# Plasma lipids in human diabetic kidney disease compared with healthy controls, positive-ion LC-MS

Plasma from patients with biopsy-proven diabetic kidney disease was compared with plasma from healthy volunteers. Lipids were extracted with methanol/MTBE/chloroform and measured by reversed-phase LC-QTOF in positive ion mode.

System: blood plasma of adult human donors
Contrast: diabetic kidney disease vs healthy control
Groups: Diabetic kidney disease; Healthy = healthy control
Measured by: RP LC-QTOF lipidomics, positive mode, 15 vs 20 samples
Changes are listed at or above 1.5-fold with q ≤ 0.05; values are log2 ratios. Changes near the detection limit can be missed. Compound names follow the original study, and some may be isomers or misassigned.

Of 642 compounds tested, 104 were higher and 46 lower in “Diabetic kidney disease” than in “Healthy”.

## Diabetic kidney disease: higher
TG 16:0_18:1_18:1: +1.0; TG 18:1_20:1_18:2: +0.9; TG 18:1_18:1_20:2: +0.9; TG 16:0_17:0_16:1: +0.9; TG 16:0_16:0_17:1: +0.9; TG 15:0_16:0_18:1: +0.9; TG 18:2_20:0_18:2: +0.9; TG 16:0_16:0_20:2 or TG 16:1_18:0_18:1: +0.9; TG 14:0_18:1_20:1: +0.9; TG 16:0_18:0_18:2: +0.9; TG 18:1_18:1_18:1: +0.9; TG 16:0_16:1_17:1: +0.9; TG 15:0_16:1_18:1: +0.9; TG 15:0_16:0_18:2: +0.9; TG 16:1_16:1_17:0: +0.9; TG 15:0_17:1_17:1: +0.9; TG 18:0_18:1_18:2: +0.9; TG 18:1_16:0_20:2: +0.8; TG 18:1_18:2_20:2: +0.8; TG 18:0_20:2_18:3: +0.8; TG 18:1_18:2_20:0: +0.8; TG 16:1_18:1_22:1: +0.8; TG 18:2_18:3_18:0: +0.8; TG 18:1_18:1_18:3: +0.8; TG 18:1_18:1_20:3: +0.8; TG 16:0_16:0_22:5: +0.8; TG 18:1_18:2_18:2: +0.8; TG 18:0_18:2_20:3: +0.8.
TG 18:1_17:0_16:2: +0.8; TG 17:1_17:1_17:1: +0.8; TG 14:0_22:5_18:0: +0.8; TG 16:0_17:1_18:2: +0.8; TG 18:2_18:2_20:2: +0.8; TG 18:2_16:1_17:0: +0.8; TG 18:2_15:0_18:1: +0.8; TG 18:1_18:2_20:3: +0.8; TG 17:0_18:2_18:2: +0.8; TG 20:4_18:0_18:2: +0.8; TG 16:1_18:1_17:1: +0.8; TG 18:1_18:1_18:4: +0.8; TG 18:1_20:3_18:2: +0.8; TG 18:2_18:2_20:1: +0.8; TG 16:0_18:1_20:1: +0.8; TG 15:0_18:1_18:1: +0.8; TG 18:2_18:3_20:1: +0.8; TG 18:0_18:1_20:4: +0.8; TG 16:0_18:2_17:0: +0.8; TG 16:0_18:2_22:4: +0.8; TG 16:0_18:1_22:5: +0.8; TG 18:2_20:2_16:0: +0.8; TG 16:0_16:0_19:2: +0.7; TG 18:2_18:2_18:2: +0.7; TG 18:1_18:1_20:4: +0.7; TG 18:0_18:1_18:1: +0.7; TG 16:1_17:0_18:1: +0.7; TG 18:0_18:2_18:0: +0.7.
TG 18:0_18:0_18:2: +0.7; TG 16:0_20:3_20:3: +0.7; TG 18:1_18:4_18:1: +0.7; TG 16:0_18:2_20:4: +0.7; TG 16:0_17:1_18:1: +0.7; TG 18:1_18:2_18:3: +0.7; TG 18:2_16:0_20:1: +0.7; TG 16:0_18:1_18:2: +0.7; DG 18:0_18:2: +0.7; TG 16:0_18:3_18:0: +0.7; TG 18:1_16:0_20:3: +0.7; TG 16:0_20:2_16:1: +0.7; TG 16:0_16:0_20:3: +0.7; TG 18:0_16:1_18:2: +0.7; TG 18:1_14:0_22:5: +0.7; TG 17:0_18:1_18:1: +0.7; TG 16:1_18:1_18:1: +0.7; DG 18:1_18:1: +0.7; TG 18:1_18:1_18:2: +0.7; TG 18:1_18:3_18:1: +0.7; TG 16:0_18:1_20:5: +0.7; TG 18:0_18:2_18:2: +0.7; TG 16:0_16:0_20:1: +0.7; TG 18:3_16:0_20:3: +0.7; DG 18:1_18:2: +0.7; TG 16:0_18:0_18:1: +0.7; TG 16:0_18:1_19:1: +0.7; TG 16:1_18:0_18:0: +0.7.
TG 18:1_18:1_22:4: +0.7; TG 18:1_18:0_18:3: +0.7; TG 16:0_17:1_20:1: +0.7; TG 18:1_18:0_14:0: +0.7; TG 18:1_18:2_22:4: +0.6; TG 16:0_16:1_18:0: +0.6; TG 16:1_18:1_22:4: +0.6; TG 17:0_18:1_18:2: +0.6; TG 22:6_18:2_18:1: +0.6; TG 18:1_18:2_22:6: +0.6; TG 16:0_20:3_16:1: +0.6; TG 16:0_20:3_22:6: +0.6; TG 16:0_18:2_18:2: +0.6; TG 18:1_16:2_18:1: +0.6; TG 18:2_22:5_18:2: +0.6; TG 16:1_18:1_18:2: +0.6; TG 14:0_15:0_18:1: +0.6; TG 18:1_20:4_20:4: +0.6; TG 16:0_16:1_20:3: +0.6; TG 16:0_20:4_22:5: +0.6.

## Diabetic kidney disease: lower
PC 18:0_18:4: -1.1; PC 18:2_18:2: -1.1; PC 17:0_20:6: -1.1; PC O-36:6: -1.1; CE 20:5: -1.1; PC 16:0_14:0: -1.0; PC 14:0_18:2: -0.9; CE 18:2: -0.8; PE 16:0/22:6: -0.8; PC O-16:0/20:4: -0.8; PC 18:0_16:3: -0.7; PC 18:0_18:2: -0.7; PC 15:0_18:2: -0.7; PC 16:1_16:0;3O: -0.7; CE 18:3: -0.7; LPC 18:2: -0.7; PC 16:0_18:3: -0.7; PC 16:1/18:2: -0.7.
PC 17:0_18:2: -0.7; PC O-18:1_22:6: -0.7; PE O-18:1_18:2 or PE P-18:0_18:2: -0.7; PE 18:1_18:2: -0.7; PC 33:3: -0.7; PC 16:0/18:2: -0.7; CE 22:6: -0.7; PC 14:0_20:4: -0.7; PC 14:0_22:6: -0.7; PC 17:0_20:3: -0.7; PE 16:0_20:5: -0.7; PS 16:0_18:0: -0.6; LPC 14:0: -0.6; LPE 20:4: -0.6; PC 18:1_15:1;O: -0.6; PC O-16:1_22:5: -0.6; PC 18:2_16:0;3O: -0.6; PE O-38:6: -0.6.
PC O-18:0_20:4: -0.6; PC O-36:3: -0.6; PC O-36:4: -0.6; PE O-16:1_18:2 or PE P-16:0_18:2: -0.6; PC 35:3: -0.6; LPC 15:0: -0.6; TG 12:0_14:0_18:2: -0.6; PC 18:2_20:4: -0.6; SM 18:1_12:0: -0.6; PC 15:0_20:3: -0.6.

Triacylglycerols and DG 18:0_18:2 are higher, while many phosphatidylcholines and ethanolamine phospholipids, LPC 18:2 and cholesteryl esters such as CE 20:5, CE 18:2 and CE 22:6 are lower. Patients differ from controls in diabetes and its treatment, including possible lipid-lowering drugs, as well as in kidney disease.